GAS6 – Uncharacterized protein, Sus scrofa

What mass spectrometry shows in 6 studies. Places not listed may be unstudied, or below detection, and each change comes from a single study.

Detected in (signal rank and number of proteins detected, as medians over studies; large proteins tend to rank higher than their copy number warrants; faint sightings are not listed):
• cerebrospinal fluid | #420 of 740 (1 study)
• artery | #1200 of 2100 (1 study)
• left ventricle | #2600 of 5000 (1 study)
• pituitary gland | #3100 of 6400 (1 study)
• right ventricle | #2800 of 5000 (1 study)
• right atrium | #3200 of 5200 (1 study)
• left atrium | #3400 of 5200 (1 study)
• pancreatic ductal organoids | #4300 of 8300 (1 study)

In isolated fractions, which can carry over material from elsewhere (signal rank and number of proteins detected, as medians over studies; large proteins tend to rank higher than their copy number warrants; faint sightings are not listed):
• seminal plasma, extracellular vesicles | #360 of 1200 (1 study)